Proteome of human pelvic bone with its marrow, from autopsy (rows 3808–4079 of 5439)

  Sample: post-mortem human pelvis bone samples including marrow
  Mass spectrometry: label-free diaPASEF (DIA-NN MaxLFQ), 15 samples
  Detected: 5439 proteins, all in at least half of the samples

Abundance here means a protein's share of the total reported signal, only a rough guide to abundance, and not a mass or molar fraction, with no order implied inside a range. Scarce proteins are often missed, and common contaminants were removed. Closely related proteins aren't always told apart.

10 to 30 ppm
  AAAS [Q9NRG9]
  AAMP [Q13685]
  ACACA [Q13085]
  ACOT7 [O00154]
  ACSL4 [O60488]
  ADI1 [Q9BV57]
  AFG2A [Q8NB90]
  AGAP2 [Q99490]
  AGO1 [Q9UL18]
  AGPAT5 [Q9NUQ2]
  AKAP13 [Q12802]
  AKR1C2 [P52895]
  ALAS2 [P22557]
  ALG13 [Q9NP73]
  ALG9 [Q9H6U8]
  AMDHD2 [Q9Y303]
  ANAPC2 [Q9UJX6]
  APOBEC3F [Q8IUX4]
  APOL3 [O95236]
  APOO [Q9BUR5]
  APPL2 [Q8NEU8]
  ARIH1 [Q9Y4X5]
  ARRDC1 [Q8N5I2]
  ASPSCR1 [Q9BZE9]
  ATG16L1 [Q676U5]
  ATXN3 [P54252]
  BCS1L [Q9Y276]
  BET1L [Q9NYM9]
  BLOC1S1 [P78537]
  BOP1 [Q14137]
  BROX [Q5VW32]
  C1QA [P02745]
  C4BPB [P20851]
  CALCOCO2 [Q13137]
  CAMK2B/CAMK2G [Q13554]
  CARD19 [Q96LW7]
  CCDC134 [Q9H6E4]
  CCDC51 [Q96ER9]
  CCM2 [Q9BSQ5]
  CD101 [Q93033]
  CD209 [Q9NNX6]
  CD37 [P11049]
  CDK7 [P50613]
  CDK9 [P50750]
  CHAMP1 [Q96JM3]
  CHUK [O15111]
  CKMT2 [P17540]
  CLEC4D [Q8WXI8]
  CNIH4 [Q9P003]
  CNOT10 [Q9H9A5]
  COG5 [Q9UP83]
  COG6 [Q9Y2V7]
  COX7A2L [O14548]
  CPN1 [P15169]
  CRP [P02741]
  CRYBG1 [Q9Y4K1]
  CTSH [P09668]
  CTSL [P07711]
  CYBRD1 [Q53TN4]
  DAG1 [Q14118]
  DDRGK1 [Q96HY6]
  DDX43 [Q9NXZ2]
  DDX52 [Q9Y2R4]
  DDX54 [Q8TDD1]
  DDX59 [Q5T1V6]
  DENND10 [Q8TCE6]
  DHX30 [Q7L2E3]
  DNAJC19 [Q96DA6]
  DSN1 [Q9H410]
  DUSP3 [P51452]
  EBNA1BP2 [Q99848]
  ECM1 [Q16610]
  EED [O75530]
  EGLN1 [Q9GZT9]
  EMC7 [Q9NPA0]
  EMSY [Q7Z589]
  ENGASE [Q8NFI3]
  ERCC6L [Q2NKX8]
  FAM50A [Q14320]
  FANCI [Q9NVI1]
  FBXO3 [Q9UK99]
  FCSK [Q8N0W3]
  FGFR1OP2 [Q9NVK5]
  FHL3 [Q13643]
  FIBP [O43427]
  FIRRM [Q9NSG2]
  FMOD [Q06828]
  FNBP4 [Q8N3X1]
  FRMD8 [Q9BZ67]
  GEMIN4 [P57678]
  GID8 [Q9NWU2]
  GIGYF2 [Q6Y7W6]
  GINS4 [Q9BRT9]
  GLRX5 [Q86SX6]
  GNA11/GNAQ [P29992]
  GNAI1 [P63096]
  GNPAT [O15228]
  GOLGB1 [Q14789]
  GPHN [Q9NQX3]
  GRSF1 [Q12849]
  GSTZ1 [O43708]
  GTF2B [Q00403]
  HEATR1 [Q9H583]
  HIP1 [O00291]
  HNRNPLL [Q8WVV9]
  HSPA13 [P48723]
  HSPA14 [Q0VDF9]
  IFIT5 [Q13325]
  IFT27 [Q9BW83]
  INO80 [Q9ULG1]
  INPP4A [Q96PE3]
  INTS11 [Q5TA45]
  ISOC2 [Q96AB3]
  ITPR2 [Q14571]
  JAK1 [P23458]
  JPT1 [Q9UK76]
  KEAP1 [Q14145]
  KIF23 [Q02241]
  KLHL41 [O60662]
  KPNA1 [P52294]
  KRT20 [P35900]
  LARP7 [Q4G0J3]
  LEMD3 [Q9Y2U8]
  LPGAT1 [Q92604]
  LRRC20 [Q8TCA0]
  LSM14A [Q8ND56]
  MFF [Q9GZY8]
  MGST1 [P10620]
  MIA3 [Q5JRA6]
  MMP2 [P08253]
  MRC2 [Q9UBG0]
  MRPL27 [Q9P0M9]
  MRPL41 [Q8IXM3]
  MRPL48 [Q96GC5]
  MRPS17 [Q9Y2R5]
  MRPS18B [Q9Y676]
  MTHFD1L [Q6UB35]
  MTM1 [Q13496]
  MTR [Q99707]
  MVD [P53602]
  MX2 [P20592]
  MYBPC2 [Q14324]
  NAE1 [Q13564]
  NAIP [Q13075]
  NBAS [A2RRP1]
  NCOA5 [Q9HCD5]
  NCOR1 [O75376]
  NDC80 [O14777]
  NDRG3 [Q9UGV2]
  NDUFA12 [Q9UI09]
  NHLRC3 [Q5JS37]
  NHSL2 [Q5HYW2]
  NMNAT1 [Q9HAN9]
  NOP16 [Q9Y3C1]
  NOP9 [Q86U38]
  NT5DC1 [Q5TFE4]
  NUCKS1 [Q9H1E3]
  NUDT16L1 [Q9BRJ7]
  NXNL1 [Q96CM4]
  OGN [P20774]
  OMD [Q99983]
  OSBPL9 [Q96SU4]
  PAAF1 [Q9BRP4]
  PARP4 [Q9UKK3]
  PARP9 [Q8IXQ6]
  PBK [Q96KB5]
  PDF [Q9HBH1]
  PDP1 [Q9P0J1]
  PECR [Q9BY49]
  PFKFB1 [P16118]
  PGGT1B [P53609]
  PHIP [Q8WWQ0]
  PHPT1 [Q9NRX4]
  PIN4 [Q9Y237]
  PIP4K2C [Q8TBX8]
  PIR [O00625]
  POLG [P54098]
  POLR1D [P0DPB6]
  POLR2H [P52434]
  POLR2J/POLR2J2/POLR2J3 [P52435]
  PPCDC [Q96CD2]
  PPIL4 [Q8WUA2]
  PPM1H [Q9ULR3]
  PPP1R8 [Q12972]
  PPP6R2 [O75170]
  PRPF38B [Q5VTL8]
  PTGR1 [Q14914]
  PTGR2 [Q8N8N7]
  PYCR2 [Q96C36]
  RAB41 [Q5JT25]
  RABGAP1 [Q9Y3P9]
  RALGAPB [Q86X10]
  RANBP6 [O60518]
  RAPGEF6 [Q8TEU7]
  REL [Q04864]
  RMND1 [Q9NWS8]
  RPRD1A [Q96P16]
  RRP15 [Q9Y3B9]
  RRP1B [Q14684]
  SAMD9 [Q5K651]
  SAMD9L [Q8IVG5]
  SARM1 [Q6SZW1]
  SCLY [Q96I15]
  SCRIB [Q14160]
  SDF4 [Q9BRK5]
  SEC14L4 [Q9UDX3]
  SEC24A [O95486]
  SF1 [Q15637]
  SF3B4 [Q15427]
  SKIC3 [Q6PGP7]
  SLC25A40 [Q8TBP6]
  SLC27A4 [Q6P1M0]
  SMDT1 [Q9H4I9]
  SNF8 [Q96H20]
  SNW1 [Q13573]
  SOWAHD [A6NJG2]
  SPC24 [Q8NBT2]
  SPR [P35270]
  SRGAP2 [O75044]
  SRXN1 [Q9BYN0]
  SSBP2/SSBP3 [P81877]
  STAB2 [Q8WWQ8]
  STK39 [Q9UEW8]
  STX12 [Q86Y82]
  SUGP2 [Q8IX01]
  SUN1 [O94901]
  SYVN1 [Q86TM6]
  TAB1 [Q15750]
  TACC3 [Q9Y6A5]
  TAF9 [Q16594]
  TAOK1 [Q7L7X3]
  TASOR [Q9UK61]
  TBC1D13 [Q9NVG8]
  TBC1D24 [Q9ULP9]
  TBCEL [Q5QJ74]
  TBK1 [Q9UHD2]
  TCL1A [P56279]
  TES [Q9UGI8]
  TFIP11 [Q9UBB9]
  TGFBRAP1 [Q8WUH2]
  THAP4 [Q8WY91]
  THOC1 [Q96FV9]
  TIMM29 [Q9BSF4]
  TLR2 [O60603]
  TMA16 [Q96EY4]
  TRIM22 [Q8IYM9]
  TRIR [Q9BQ61]
  TRMT6 [Q9UJA5]
  TSPAN14 [Q8NG11]
  TTC3 [P53804]
  TUBA8 [Q9NY65]
  UBE2C [O00762]
  UBE2L6 [O14933]
  UBR1 [Q8IWV7]
  UHRF2 [Q96PU4]
  UPF3B [Q9BZI7]
  UPP1 [Q16831]
  VPS28 [Q9UK41]
  VWA8 [A3KMH1]
  WDR11 [Q9BZH6]
  WDR45 [Q9Y484]
  WIPF1 [O43516]
  WIPI2 [Q9Y4P8]
  XPO4 [Q9C0E2]
  XPO5 [Q9HAV4]
  XRCC1 [P18887]
  YTHDF1/YTHDF2 [Q9BYJ9]
  ZC3H11A [O75152]
  ZC3HC1 [Q86WB0]
  ZMIZ1 [Q9ULJ6]
  ZNF512 [Q96ME7]
  ZNF638 [Q14966]